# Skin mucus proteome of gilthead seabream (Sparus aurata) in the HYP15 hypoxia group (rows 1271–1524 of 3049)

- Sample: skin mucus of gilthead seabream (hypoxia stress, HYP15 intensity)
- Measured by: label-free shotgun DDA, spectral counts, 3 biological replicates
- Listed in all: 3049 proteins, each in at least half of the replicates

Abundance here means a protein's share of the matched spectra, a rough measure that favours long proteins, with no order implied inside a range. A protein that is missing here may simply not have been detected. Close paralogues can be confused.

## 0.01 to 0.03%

| Gene name | Name |
| --- | --- |
| A0A671TLV7 | Ubiquitin-conjugating enzyme E2 variant 1 |
| A0A671UFL1 | Serine protease |
| A0A671V326 | Tubulin alpha chain |
| A0A671VRM5 | Drebrin-like a |
| A0A671VSM1 | Thyroxine-binding globulin |
| A0A671WHN9 | NACHT domain-containing protein |
| A0A671WYI9 | Caldesmon 1b |
| A0A671X3Q8 | Arachidonate lipoxygenase 3 |
| A0ACD6B6X9 | Uncharacterized protein |
| AACS | Acetoacetyl-CoA synthetase |
| AASS | Alpha-aminoadipic semialdehyde synthase, mitochondrial |
| ABI1 | Abl-interactor 1a |
| ACAD9 | Complex I assembly factor ACAD9, mitochondrial |
| ACAT2 | Acetyl-CoA acetyltransferase 2 |
| acin1b | Apoptotic chromatin condensation inducer 1b |
| ADPGK | ADP-dependent glucokinase |
| agr1 | Anterior gradient 1 |
| AHCYL2 | Adenosylhomocysteinase like 2 |
| AKT2 | non-specific serine/threonine protein kinase |
| ALDH1L2 | 10-formyltetrahydrofolate dehydrogenase |
| AMT | Aminomethyltransferase |
| ANKHD1 | Ankyrin repeat and KH domain containing 1 |
| ANP32B | Acidic leucine-rich nuclear phosphoprotein 32 family member |
| anxa14 | Annexin |
| ANXA4 | Annexin |
| AP1M2 | AP-1 complex subunit mu-2 |
| AP2A2 | AP-2 complex subunit alpha |
| APPL2 | DCC-interacting protein 13-beta |
| AQR | RNA helicase aquarius |
| arhgap27l | Rho GTPase activating protein 27, like |
| ARHGAP35 | Rho GTPase-activating protein 35 |
| arl9 | ADP-ribosylation factor-like 9 |
| ARMT1 | Sugar phosphate phosphatase |
| ATL3 | Atlastin 3 |
| atp1a3b | Sodium/potassium-transporting ATPase subunit alpha |
| ATP6V1C1 | V-type proton ATPase subunit C |
| ATP6V1H | V-type proton ATPase subunit H |
| AVIL | Advillin |
| BLVRB | Biliverdin reductase B |
| BUB3 | Mitotic checkpoint protein BUB3 |
| CASP6 | Caspase-6 |
| CBX3 | Chromobox homolog 3a (HP1 gamma homolog, Drosophila) |
| CCDC6 | Coiled-coil domain containing 6a |
| CGNL1 | Cingulin like 1 |
| CHMP2A | Charged multivesicular body protein 2A |
| CIAPIN1 | Anamorsin |
| CKB | creatine kinase |
| cnksr1 | Connector enhancer of kinase suppressor of Ras 1 |
| COG7 | Conserved oligomeric Golgi complex subunit 7 |
| COPE | Coatomer subunit epsilon |
| COPS3 | COP9 signalosome complex subunit 3 |
| COPS6 | COP9 signalosome complex subunit 6 |
| CORO1B | Coronin |
| CPOX | Oxygen-dependent coproporphyrinogen-III oxidase, mitochondrial |
| CPSF1 | Cleavage and polyadenylation specificity factor subunit 1 |
| CRISP3 | Cysteine rich secretory protein 3 |
| CRK | Adapter molecule crk |
| CSTF1 | Cleavage stimulation factor subunit 1 |
| CSTF3 | Cleavage stimulation factor subunit 3 |
| CUTC | Copper homeostasis protein cutC homolog |
| CWF19L1 | CWF19-like protein 1 |
| CYTH1 | Cytohesin 1a |
| DCTN4 | Dynactin subunit 4 |
| DDX46 | Probable ATP-dependent RNA helicase DDX46 |
| DHRS11 | Dehydrogenase/reductase SDR family member 11 |
| DHX9 | RNA helicase |
| DIAPH1 | Diaphanous related formin 1 |
| dkc1 | H/ACA ribonucleoprotein complex subunit DKC1 |
| DLG3 | Discs large MAGUK scaffold protein 3 |
| dnajb1b | DnaJ heat shock protein family (Hsp40) member B1b |
| DNM1L | Dynamin-1-like protein |
| DOCK1 | Dedicator of cytokinesis 1 |
| DOCK6 | Dedicator of cytokinesis 6 |
| dpysl3 | Dihydropyrimidinase like 3 |
| DRG1 | Developmentally-regulated GTP-binding protein 1 |
| EDF1 | Endothelial differentiation-related factor 1 |
| EEF1D | Eukaryotic translation elongation factor 1 delta b (guanine nucleotide exchange protein) |
| EEF1E1 | Eukaryotic translation elongation factor 1 epsilon 1 |
| EIF2B4 | Translation initiation factor eIF2B subunit delta |
| EIF4G3 | Eukaryotic translation initiation factor 4 gamma 3 |
| elob | Elongin-B |
| ETHE1 | Persulfide dioxygenase ETHE1, mitochondrial |
| EXOC2 | Exocyst complex component 2 |
| EXOC7 | Exocyst complex component 7 |
| FERMT3 | FERM domain containing kindlin 3b |
| fga | Fibrinogen alpha chain |
| fkbp1aa | peptidylprolyl isomerase |
| FLAD1 | FAD synthase |
| fth1a | Ferritin |
| FUCA2 | Alpha-L-fucosidase |
| GABPA | GA-binding protein alpha chain |
| gad3 | Glutamate decarboxylase 3 |
| gcshb | Glycine cleavage system H protein |
| GIPC2 | GIPC PDZ domain containing family, member 2 |
| GKAP1 | G kinase anchoring protein 1 |
| GLUL | Glutamine synthetase |
| GPC1 | Glypican-1 |
| GPI | Glucose-6-phosphate isomerase |
| GPS1 | COP9 signalosome complex subunit 1 |
| GSDME | Gasdermin Eb |
| GSK3A | [tau protein] kinase |
| GYG1 | glycogenin glucosyltransferase |
| HECTD1 | E3 ubiquitin-protein ligase |
| HMGCL | hydroxymethylglutaryl-CoA lyase |
| HOOK3 | Protein Hook homolog 3 |
| HTT | Huntingtin |
| IDH3A | Isocitrate dehydrogenase |
| IDH3B | Isocitrate dehydrogenase |
| IDH3G | Isocitrate dehydrogenase |
| ikbkg | NF-kappa-B essential modulator |
| ILF3 | Interleukin enhancer binding factor 3b |
| IPO9 | Importin 9 |
| ITGB4 | Integrin beta |
| KIF5B | Kinesin heavy chain |
| krt98 | Keratin 98 |
| larp1b | La ribonucleoprotein 1B |
| LGMN | Legumain |
| LMNB2 | Lamin B2 |
| LOC115567553 | non-specific serine/threonine protein kinase |
| LOC115570174 | Serine/threonine-protein kinase OSR1 |
| LOC115571262 | Ataxin-2-like protein |
| LOC115571884 | Alpha-2-HS-glycoprotein 2 |
| LOC115572462 | Heterogeneous nuclear ribonucleoprotein C |
| LOC115572486 | Family with sequence similarity 49 member Ba |
| LOC115573378 | Caspase-8-like |
| LOC115575854 | Uncharacterized LOC115575854 |
| LOC115577687 | HLA class II histocompatibility antigen, DRB1-4 beta chain-like |
| LOC115578336 | Cytochrome c iso-1/iso-2-like |
| LOC115579343 | Glutathione S-transferase rho |
| LOC115579705 | Ig-like domain-containing protein |
| LOC115580858 | Trans-1,2-dihydrobenzene-1,2-diol dehydrogenase |
| LOC115581333 | AIG1-type G domain-containing protein |
| LOC115581770 | Acidic leucine-rich nuclear phosphoprotein 32 family member |
| LOC115583233 | non-specific serine/threonine protein kinase |
| LOC115584335 | SUEL-type lectin domain-containing protein |
| LOC115586106 | Cytosolic 5'-nucleotidase 1B-like |
| LOC115592627 | MOB kinase activator 1Bb |
| LOC115595683 | Dehydrogenase/reductase SDR family member 11 |
| LOC115596269 | Sulfotransferase |
| LSM4 | U6 snRNA-associated Sm-like protein LSm4 |
| LSM7 | U6 snRNA-associated Sm-like protein LSm7 |
| luc7l3 | LUC7-like 3 pre-mRNA splicing factor |
| LY75 | Lymphocyte antigen 75 |
| MAPK12 | mitogen-activated protein kinase |
| marcksa | Myristoylated alanine-rich C-kinase substrate |
| marcksl1a | MARCKS-like 1a |
| mat2al | S-adenosylmethionine synthase |
| MAT2B | Methionine adenosyltransferase 2 subunit beta |
| MCM6 | DNA replication licensing factor MCM6 |
| MCM7 | DNA replication licensing factor MCM7 |
| MCMBP | Mini-chromosome maintenance complex-binding protein |
| ME3 | Malic enzyme |
| MRI1 | Methylthioribose-1-phosphate isomerase |
| msrab | Mitochondrial peptide methionine sulfoxide reductase |
| MTREX | Exosome RNA helicase MTR4 |
| mvb12a | Multivesicular body subunit 12A |
| mylk5 | Myosin, light chain kinase 5 |
| NAA50 | N-alpha-acetyltransferase 50 |
| NAE1 | NEDD8-activating enzyme E1 regulatory subunit |
| NEMF | Ribosome quality control complex subunit NEMF |
| NHP2 | H/ACA ribonucleoprotein complex subunit 2 |
| NUP205 | Nucleoporin 205 |
| nup214 | Nuclear pore complex protein Nup214 |
| NUP54 | 54 kDa nucleoporin |
| OTUB1 | Ubiquitin thioesterase |
| PACSIN2 | Protein kinase C and casein kinase substrate in neurons 2 |
| pak2b | non-specific serine/threonine protein kinase |
| PARK7 | protein deglycase |
| PCNA | DNA sliding clamp PCNA |
| PCTP | Phosphatidylcholine transfer protein |
| PDLIM7 | PDZ and LIM domain protein 7 |
| PFDN5 | Prefoldin subunit 5 |
| PFDN6 | Prefoldin subunit 6 |
| poldip3 | Polymerase (DNA-directed), delta interacting protein 3 |
| PPP1R21 | Protein phosphatase 1 regulatory subunit 21 |
| ppp1r7 | Protein phosphatase 1 regulatory subunit 7 |
| ppp1r9ala | Neurabin-1 |
| ppp2r2ab | Serine/threonine-protein phosphatase 2A 55 kDa regulatory subunit B |
| ppp4r1l | Uncharacterized protein |
| PPWD1 | peptidylprolyl isomerase |
| PRKAA1 | 5'-AMP-activated protein kinase catalytic subunit alpha-1 |
| prkacaa | cAMP-dependent protein kinase catalytic subunit alpha |
| PRPF3 | U4/U6 small nuclear ribonucleoprotein Prp3 |
| PRPF31 | U4/U6 small nuclear ribonucleoprotein Prp31 |
| PSMB7 | Proteasome subunit beta |
| PSME3 | Proteasome activator complex subunit 3 |
| PTBP2 | Polypyrimidine tract binding protein 2b |
| ptgdsa | Prostaglandin D2 synthase a |
| PURB | Purine rich element binding protein B |
| PYM1 | PYM homolog 1, exon junction complex associated factor |
| Q6K0C3 | alanine transaminase |
| RAB14 | Ras-related protein Rab-14 |
| RBM39 | RNA-binding protein 39 |
| RBM47 | RNA-binding protein 47 |
| RBX1 | E3 ubiquitin-protein ligase RBX1 |
| rilp | RILP-like protein 2 |
| ROCK2 | Rho-associated protein kinase 2 |
| RPL28 | Large ribosomal subunit protein eL28 |
| RPL30 | Large ribosomal subunit protein eL30 |
| RPL34 | Large ribosomal subunit protein eL34 |
| RPLP1 | Large ribosomal subunit protein P1 |
| RPLP2 | Large ribosomal subunit protein P2 |
| rps27l | 40S ribosomal protein S27 |
| rpz4 | Rapunzel 4 |
| SBDS | Ribosome maturation protein SBDS |
| SCPEP1 | Carboxypeptidase |
| SCRIB | Protein scribble homolog |
| SCRN3 | Secernin 3 |
| sdcbp2 | Syndecan binding protein (syntenin) 2 |
| sec23a | Protein transport protein SEC23 |
| SEPTIN2 | Septin 2 |
| serping1 | Serpin peptidase inhibitor, clade G (C1 inhibitor), member 1 |
| SH3GL1 | Endophilin-A2 |
| si:ch211-122f10.4 | Carboxypeptidase |
| SNW1 | SNW domain-containing protein 1 |
| st14a | Suppressor of tumorigenicity 14 protein homolog |
| STAG2 | Cohesin subunit SA |
| STK38 | non-specific serine/threonine protein kinase |
| STRN | Striatin |
| STRN3 | Striatin-3 |
| TAX1BP3 | Tax1-binding protein 3 |
| TCEA1 | Transcription elongation factor |
| THOC1 | THO complex 1 |
| tmpoa | Thymopoietin a |
| tpd52 | Tumor protein D52 |
| TRIP11 | Thyroid hormone receptor interactor 11 |
| TRMT61A | tRNA (adenine(58)-N(1))-methyltransferase catalytic subunit TRMT61A |
| TSN | Translin |
| TSNAX | Translin-associated protein X |
| TXNDC12 | Thioredoxin domain-containing protein 12 |
| TXNDC17 | Thioredoxin domain-containing protein 17 |
| UBA5 | Ubiquitin-like modifier-activating enzyme 5 |
| UBE2N | Ubiquitin conjugating enzyme E2 N like (gene/pseudogene) |
| ube2r2 | E2 ubiquitin-conjugating enzyme |
| UBE2V2 | Ubiquitin-conjugating enzyme E2 variant 2 |
| uevld | Ubiquitin-conjugating enzyme E2 variant 3-like |
| UFC1 | Ubiquitin-fold modifier-conjugating enzyme 1 |
| UNC45A | Unc-45 myosin chaperone A |
| UQCRC1 | Mitochondrial-processing peptidase subunit beta |
| UQCRC2 | Ubiquinol-cytochrome c reductase core protein 2b |
| USP47 | Ubiquitin carboxyl-terminal hydrolase 47 |
| VAPA | Vesicle-associated membrane protein-associated protein A |
| VAT1 | Vesicle amine transport 1 |
| VPS13C | Vacuolar protein sorting 13 homolog C |
| VPS36 | Vacuolar protein-sorting-associated protein 36 |
| VPS37B | VPS37B subunit of ESCRT-I b |
| VTA1 | Vesicle (multivesicular body) trafficking 1 |
| XRCC5 | X-ray repair cross-complementing protein 5 |
| YKT6 | YKT6 v-SNARE homolog (S. cerevisiae) |
| zgc:101744 | Receptor expression-enhancing protein |
| zgc:152891 | Zgc:152891 |
| zgc:153372 | Arsenite methyltransferase |
| zgc:153675 | Zgc:153675 |
| zgc:171775 | mitogen-activated protein kinase |